Caenorhabditis elegans Smu-1 suppressor of mec-8 and unc-52 protein (smu-1) [G5EEG7]

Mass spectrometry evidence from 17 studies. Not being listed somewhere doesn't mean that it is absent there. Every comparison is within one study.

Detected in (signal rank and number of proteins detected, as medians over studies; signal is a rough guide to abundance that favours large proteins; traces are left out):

  gonad: #1300 of 2500 (1 study)
  whole animal: #2200 of 5000 (3 studies, 1800 to 2200)
  whole organism: #2100 of 4500 (3 studies, 1600 to 2400)
  young adult: #2400 of 5200 (2 studies)
  whole body: #2500 of 5200 (5 studies, 2400 to 3500)
  gravid adult: #2300 of 3400 (1 study)
  L4 larva: #3400 of 6000 (1 study)

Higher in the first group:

  day 6 vs day 0, wild type, in insoluble protein aggregates from Caenorhabditis elegans: 1.5x (n=3)
  day 15 vs day 1 of adulthood, wild type, in whole adult C. elegans worms: 2.1x (n=4)

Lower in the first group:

  adult day 12 vs adult day 2, both control RNAi, in whole adult Caenorhabditis elegans worms fed E. coli HT115: 1.5x (n=5)

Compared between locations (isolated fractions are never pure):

  gonad vs intestine, tissue pooled from five worms, in Caenorhabditis elegans: 12x higher (n=4)